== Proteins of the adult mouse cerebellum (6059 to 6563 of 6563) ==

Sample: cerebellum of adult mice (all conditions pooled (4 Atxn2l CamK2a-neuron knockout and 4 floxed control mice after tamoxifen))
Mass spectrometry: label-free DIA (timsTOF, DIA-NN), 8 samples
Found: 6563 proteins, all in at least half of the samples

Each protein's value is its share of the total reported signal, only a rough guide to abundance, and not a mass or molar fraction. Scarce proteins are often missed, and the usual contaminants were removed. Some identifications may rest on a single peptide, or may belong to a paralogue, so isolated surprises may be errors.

FNIP1: 3.6 ppm; RPUSD4: 3.6 ppm; RHOBTB2: 3.6 ppm; ARHGEF40: 3.6 ppm; SCD: 3.5 ppm; LZTS2: 3.5 ppm; CEP120: 3.5 ppm; PCMTD2: 3.5 ppm; MYO16: 3.5 ppm; ANKH: 3.5 ppm; RC3H2: 3.5 ppm.
WDR17: 3.5 ppm; PXYLP1: 3.5 ppm; FGD6: 3.5 ppm; PUS7L: 3.5 ppm; SLITRK5: 3.5 ppm; PCNX1: 3.5 ppm; TUSC2: 3.5 ppm; ASB13: 3.5 ppm; RNF41: 3.5 ppm; LRP4: 3.5 ppm; SIRT4: 3.5 ppm.
BABAM1: 3.5 ppm; ZNF32: 3.5 ppm; TPST1: 3.5 ppm; WARS2: 3.5 ppm; EXOSC3: 3.5 ppm; E2F4: 3.5 ppm; ATG9A: 3.4 ppm; GSKIP: 3.4 ppm; NECAB1: 3.4 ppm; ARHGEF18: 3.4 ppm; CLOCK: 3.4 ppm.
PPP4R1: 3.4 ppm; LRRC4C: 3.4 ppm; VIRMA: 3.4 ppm; APBB3: 3.4 ppm; PPP1R3F: 3.4 ppm; NUDT3: 3.4 ppm; KCTD3: 3.4 ppm; NXPH1: 3.4 ppm; MYL3: 3.4 ppm; CUEDC1: 3.4 ppm; RAPGEF3: 3.4 ppm.
CCP110: 3.4 ppm; ABHD17C: 3.4 ppm; MAN1C1: 3.4 ppm; GLRB: 3.4 ppm; USP21: 3.4 ppm; NGFR: 3.4 ppm; SDF2L1: 3.4 ppm; TM222 protein (Tmem222) from Larus smithsonianus: 3.4 ppm; PHKG2: 3.4 ppm; SH3PXD2B: 3.4 ppm; USP45: 3.4 ppm.
NALCN: 3.4 ppm; ZNF865: 3.4 ppm; NEURL1: 3.4 ppm; ASF1A: 3.3 ppm; PLCXD2: 3.3 ppm; PLEKHH3: 3.3 ppm; EZH1: 3.3 ppm; ZMAT4: 3.3 ppm; PAPOLA: 3.3 ppm; GRIN2C: 3.3 ppm; ASCC3: 3.3 ppm.
TLE1: 3.3 ppm; MCUB: 3.3 ppm; NXPH3: 3.3 ppm; RIPOR2: 3.3 ppm; RIOX1: 3.3 ppm; TAF6L: 3.3 ppm; LSG1: 3.3 ppm; WASF2: 3.3 ppm; MED31: 3.2 ppm; SLC38A2: 3.2 ppm; SMTN: 3.2 ppm.
SH3RF1: 3.2 ppm; SARS2: 3.2 ppm; ABTB2: 3.2 ppm; FBXW7: 3.2 ppm; GAN: 3.2 ppm; C7orf25: 3.2 ppm; KAT6A: 3.2 ppm; STARD13: 3.2 ppm; MVK: 3.2 ppm; CHAT: 3.2 ppm; ZNF185: 3.2 ppm.
MCM3AP: 3.2 ppm; NAF1: 3.2 ppm; TAF2: 3.2 ppm; SNX7: 3.2 ppm; DOK6: 3.2 ppm; CBLN4: 3.2 ppm; CABLES1: 3.1 ppm; TK2: 3.1 ppm; KANSL1: 3.1 ppm; SNX11: 3.1 ppm; PDF: 3.1 ppm.
MED25: 3.1 ppm; RPGR: 3.1 ppm; RYR3: 3.1 ppm; ZDHHC3: 3.1 ppm; GARRE1: 3.1 ppm; RNF150: 3.1 ppm; POMC: 3.1 ppm; LRRC8B: 3.1 ppm; NUDT16L1: 3.1 ppm; KDM3A: 3.1 ppm; TAB3: 3.1 ppm.
DHX40: 3.1 ppm; MAP3K9: 3.1 ppm; FBXW2: 3.1 ppm; INTS10: 3.1 ppm; KLHL5: 3.1 ppm; FHOD1: 3.1 ppm; PID1: 3 ppm; MRPL9: 3 ppm; BBS9: 3 ppm; TINF2: 3 ppm; TARBP2: 3 ppm.
CNOT8: 3 ppm; NAAA: 3 ppm; RBMX2: 3 ppm; UCK2: 3 ppm; NME7: 3 ppm; RND3: 3 ppm; Chromosome 1 open reading frame 122 (C1orf122) from Balaenoptera musculus: 3 ppm; Protein NOXP20 (FAM114A1) from Pipra filicauda: 3 ppm; LDB3: 3 ppm; RAP1B: 3 ppm; EPC1: 3 ppm.
TTC28: 3 ppm; FAM3A: 3 ppm; CYP27A1: 3 ppm; NUDT4: 3 ppm; CYB5R2: 3 ppm; WDR43: 3 ppm; RRP12: 3 ppm; DNPEP: 3 ppm; POLD2: 3 ppm; FMO5: 3 ppm; XRCC4: 3 ppm.
CDK5R1: 3 ppm; ATP2A1: 3 ppm; FHL2: 3 ppm; SH2B2: 2.9 ppm; ENOX1: 2.9 ppm; EOMES: 2.9 ppm; CRYBG3: 2.9 ppm; RBPMS: 2.9 ppm; PIAS2: 2.9 ppm; PLEK: 2.9 ppm; SPIRE2: 2.9 ppm.
RBM19: 2.9 ppm; CHUK: 2.9 ppm; THEM6: 2.9 ppm; SLC2A13: 2.9 ppm; DDX54: 2.9 ppm; SYTL2: 2.9 ppm; UBE2F: 2.8 ppm; DDX59: 2.8 ppm; NBEAL1: 2.8 ppm; RBMS3: 2.8 ppm; COQ10A: 2.8 ppm.
ATP6V0A2: 2.8 ppm; ARMC9: 2.8 ppm; DNAJC17: 2.8 ppm; INSYN1: 2.8 ppm; RMDN1: 2.8 ppm; PRDM8: 2.8 ppm; DDX52: 2.8 ppm; CDC42BPG: 2.8 ppm; IFT20: 2.8 ppm; SLC20A2: 2.8 ppm; ABRACL: 2.8 ppm.
STARD3: 2.8 ppm; LPCAT1: 2.8 ppm; DVL1: 2.7 ppm; SCNM1: 2.7 ppm; SLC36A1: 2.7 ppm; LRTM2: 2.7 ppm; RNASE4: 2.7 ppm; Cilia- and flagella-associated protein 300 (CFAP300) from Monodelphis domestica: 2.7 ppm; ANKRD27: 2.7 ppm; DCTPP1: 2.7 ppm; PPM1M: 2.7 ppm.
ANAPC16: 2.7 ppm; STK16: 2.7 ppm; BMP2K: 2.7 ppm; KCTD9: 2.7 ppm; POLR3C: 2.7 ppm; TOX4: 2.7 ppm; PTP4A2: 2.7 ppm; CDH6: 2.7 ppm; AATK: 2.7 ppm; STK32C: 2.7 ppm; GRN: 2.7 ppm.
DLC1: 2.7 ppm; TESK1: 2.7 ppm; FMO2: 2.7 ppm; MTMR14: 2.7 ppm; ABCC1: 2.6 ppm; TRIM37: 2.6 ppm; FBXO21: 2.6 ppm; IFT122: 2.6 ppm; HLTF: 2.6 ppm; SMG5: 2.6 ppm; CRACDL: 2.6 ppm.
KIFC3: 2.6 ppm; Protein FAM221A (Fam221a) from Burhinus bistriatus: 2.6 ppm; SLC7A6OS: 2.6 ppm; BCL11A: 2.6 ppm; GRK6: 2.6 ppm; MBOAT7: 2.6 ppm; JCAD: 2.6 ppm; CACTIN: 2.6 ppm; DUSP12: 2.6 ppm; ECD: 2.6 ppm; NUBP1: 2.6 ppm.
HS6ST1: 2.6 ppm; RETREG2: 2.6 ppm; TNFRSF21: 2.6 ppm; FBLIM1: 2.5 ppm; XYLB: 2.5 ppm; SERPINF1: 2.5 ppm; SSNA1: 2.5 ppm; ING2: 2.5 ppm; LRATD1: 2.5 ppm; C4A: 2.5 ppm; KANK3: 2.5 ppm.
UXT: 2.5 ppm; ATE1: 2.5 ppm; GFPT2: 2.5 ppm; PLEKHG5: 2.5 ppm; CDAN1: 2.5 ppm; FHOD3: 2.5 ppm; GPAT3: 2.5 ppm; ASIC2: 2.4 ppm; POLR3E: 2.4 ppm; CASP7: 2.4 ppm; CSNK1G2: 2.4 ppm.
RNF149: 2.4 ppm; PPP1R3G: 2.4 ppm; SLC30A1: 2.4 ppm; TLK1: 2.4 ppm; BTBD1: 2.4 ppm; Coiled-coil domain containing 186 (CCDC186) from Oncorhynchus kisutch: 2.4 ppm; TUBB1: 2.4 ppm; ZC3H12C: 2.4 ppm; RGS14: 2.4 ppm; PRKN: 2.4 ppm; CLIP4: 2.4 ppm.
SYDE1: 2.4 ppm; GAL3ST3: 2.4 ppm; TNRC6C: 2.4 ppm; RAB13: 2.4 ppm; GTF2H4: 2.4 ppm; PDLIM3: 2.4 ppm; TYW5: 2.3 ppm; NSD1: 2.3 ppm; DENND6B: 2.3 ppm; MED13: 2.3 ppm; RFX1: 2.3 ppm.
TSEN15: 2.3 ppm; KIF16B: 2.3 ppm; PHLDB2: 2.3 ppm; Zinc finger protein 280D isoform X6 (Znf280d) from Castor canadensis: 2.3 ppm; RHOF: 2.3 ppm; ANKRD50: 2.3 ppm; CREBRF: 2.3 ppm; FLRT1: 2.3 ppm; Protein FAM193A isoform X8 (FAM193A) from Tursiops truncatus: 2.3 ppm; RNF213: 2.3 ppm; DDX56: 2.3 ppm.
WNT6: 2.3 ppm; CLDN5: 2.3 ppm; PLEKHF1: 2.3 ppm; SLC24A4: 2.3 ppm; CDC42EP2: 2.3 ppm; Family with sequence similarity 131, member A (Fam131a) from Cricetulus griseus: 2.3 ppm; TRAF6: 2.3 ppm; DENND4A: 2.2 ppm; ARHGAP22: 2.2 ppm; CLUAP1: 2.2 ppm; NSMF: 2.2 ppm.
ACVR1B: 2.2 ppm; CELF6: 2.2 ppm; ATXN7L3: 2.2 ppm; GPR26: 2.2 ppm; AHSA2P: 2.2 ppm; MGAT5: 2.2 ppm; B9D1: 2.2 ppm; PPP6R1: 2.2 ppm; SGCB: 2.2 ppm; LIAS: 2.2 ppm; GUSB: 2.2 ppm.
MTUS1: 2.2 ppm; CHD7: 2.2 ppm; LMO4: 2.2 ppm; PIPOX: 2.2 ppm; SOX9: 2.1 ppm; FBXW5: 2.1 ppm; RASGEF1A: 2.1 ppm; FBXO45: 2.1 ppm; KIRREL1: 2.1 ppm; PIGN: 2.1 ppm; HINT2: 2.1 ppm.
NHLRC3: 2.1 ppm; SIL1: 2.1 ppm; FOXP1: 2.1 ppm; AP3S2: 2.1 ppm; OTX2: 2.1 ppm; CELF5: 2.1 ppm; SEMA3E: 2.1 ppm; LRRC75A: 2.1 ppm; TRPV4: 2.1 ppm; GTF2A2: 2.1 ppm; C1D: 2 ppm.
RHOBTB3: 2 ppm; BOK: 2 ppm; EFNA3: 2 ppm; PTK7: 2 ppm; SNN: 2 ppm; BCCIP: 2 ppm; AKAP6: 2 ppm; MRC2: 2 ppm; TBC1D25: 2 ppm; SYT17: 2 ppm; PEX13: 2 ppm.
DUT: 2 ppm; MAN2A2: 2 ppm; FCF1: 2 ppm; CNNM4: 2 ppm; SIDT2: 2 ppm; GALT: 2 ppm; PTPN13: 2 ppm; CDIP1: 2 ppm; KICS2: 2 ppm; MED14: 2 ppm; SPHK2: 2 ppm.
SRA1: 2 ppm; IGHMBP2: 2 ppm; ZFR2: 2 ppm; PDLIM2: 2 ppm; ZNF362: 2 ppm; AGPAT1: 1.9 ppm; KCNIP1: 1.9 ppm; Probable glycosyltransferase At5g03795 (At5g03795) from Arabidopsis thaliana: 1.9 ppm; RBFOX1: 1.9 ppm; LIMK2: 1.9 ppm; PFKFB4: 1.9 ppm.
ZDHHC13: 1.9 ppm; SEMA5A: 1.9 ppm; EFEMP1: 1.9 ppm; NAALAD2: 1.9 ppm; NFATC2IP: 1.8 ppm; Protein FAM118B (FAM118B) from Vicugna pacos: 1.8 ppm; KLHDC8B: 1.8 ppm; CBFA2T2: 1.8 ppm; DR1: 1.8 ppm; TSR2: 1.8 ppm; SLIT3: 1.8 ppm.
NUDT8: 1.8 ppm; FEM1B: 1.8 ppm; FKBP11: 1.8 ppm; SLC7A8: 1.8 ppm; GTPBP10: 1.8 ppm; DCUN1D2: 1.8 ppm; RCAN3: 1.8 ppm; PHF8: 1.8 ppm; SLC12A7: 1.8 ppm; MTRF1L: 1.8 ppm; PHF1: 1.8 ppm.
MAFG: 1.7 ppm; NHLRC1: 1.7 ppm; UNC5D: 1.7 ppm; YEATS2: 1.7 ppm; LRRC4: 1.7 ppm; PON3: 1.7 ppm; ACACB: 1.7 ppm; ASPHD1: 1.7 ppm; NR2F2: 1.7 ppm; RAB40C: 1.7 ppm; FRMPD3: 1.7 ppm.
F13A1: 1.7 ppm; BRINP3: 1.7 ppm; DGCR2: 1.7 ppm; RGL1: 1.7 ppm; PRMT9: 1.6 ppm; TMEM67: 1.6 ppm; CTDSPL: 1.6 ppm; DHRS3: 1.6 ppm; NDST1: 1.6 ppm; MTF2: 1.6 ppm; PLA2G12A: 1.6 ppm.
PRR35: 1.6 ppm; RCBTB2: 1.6 ppm; TMTC1: 1.6 ppm; CALY: 1.6 ppm; SUZ12: 1.6 ppm; GALNT18: 1.6 ppm; IGF2R: 1.6 ppm; ITGB4: 1.6 ppm; FUCA1: 1.6 ppm; RBPMS2: 1.5 ppm; ZDHHC21: 1.5 ppm.
DIABLO: 1.5 ppm; CAMK1G: 1.5 ppm; CTDSP1: 1.5 ppm; DICER1: 1.5 ppm; MED23: 1.5 ppm; PDE7B: 1.5 ppm; PRKDC: 1.5 ppm; MEF2C: 1.5 ppm; ARHGAP25: 1.5 ppm; GNPTAB: 1.5 ppm; RPP30: 1.5 ppm.
PDZD2: 1.5 ppm; C19orf47: 1.5 ppm; SCO2: 1.4 ppm; ABCC5: 1.4 ppm; RTL6: 1.4 ppm; PDGFRB: 1.4 ppm; MDN1: 1.4 ppm; SET: 1.4 ppm; SYK: 1.4 ppm; NRG3: 1.4 ppm; CROT: 1.4 ppm.
JPH4: 1.4 ppm; ANO4: 1.4 ppm; NAGK: 1.3 ppm; MCOLN1: 1.3 ppm; EOGT: 1.3 ppm; PPP1R3E: 1.3 ppm; FMNL3: 1.3 ppm; GXYLT1: 1.3 ppm; TCF3: 1.3 ppm; ZNF609: 1.3 ppm; AQP1: 1.3 ppm.
APPBP2: 1.3 ppm; SHH: 1.3 ppm; VWC2: 1.3 ppm; COCH: 1.3 ppm; AMMECR1L: 1.2 ppm; SRCAP: 1.2 ppm; UBE2D1: 1.2 ppm; MEST: 1.2 ppm; BTRC: 1.2 ppm; FRMD6: 1.2 ppm; PEX6: 1.2 ppm.
TRPC4AP: 1.2 ppm; ANKRD12: 1.2 ppm; NIFK: 1.2 ppm; METTL9: 1.1 ppm; ARHGAP33: 1.1 ppm; PHACTR4: 1.1 ppm; SORCS1: 1.1 ppm; EXD2: 1.1 ppm; EPHA5: 1.1 ppm; PDCD11: 1.1 ppm; PHYH: 1.1 ppm.
WSCD1: 1.1 ppm; SLC36A4: 1.1 ppm; MAPK4: 1.1 ppm; CHML: 1.1 ppm; CSMD2: 1 ppm; KLHL20: 1 ppm; GSE1: 1 ppm; LRRTM2: 1 ppm; KCTD17: 1 ppm; ATAD2B: 1 ppm; GRIK5: 1 ppm.
TADA1: 0.99 ppm; RBFOX2: 0.98 ppm; LBH: 0.98 ppm; PDE11A: 0.98 ppm; PRR36: 0.98 ppm; SOBP: 0.97 ppm; POC5: 0.97 ppm; FGD5: 0.94 ppm; DNAJC21: 0.94 ppm; RASSF8: 0.94 ppm; AKAP5: 0.93 ppm.
ANKRD13C: 0.92 ppm; LAMTOR4: 0.91 ppm; UCN: 0.91 ppm; EPM2A: 0.91 ppm; CACNA1D: 0.9 ppm; BNIP3L: 0.87 ppm; EDRF1: 0.85 ppm; ICE2: 0.82 ppm; SCYL3: 0.8 ppm; CSMD1: 0.79 ppm; OPTN: 0.79 ppm.
SLC35E1: 0.74 ppm; SGSM3: 0.74 ppm; PTPRC: 0.7 ppm; EPG5: 0.69 ppm; UFSP1: 0.66 ppm; SMUG1: 0.63 ppm; ARHGEF25: 0.58 ppm; PPP4R3B: 0.53 ppm; AREL1: 0.44 ppm; SCRG1: 0.32 ppm.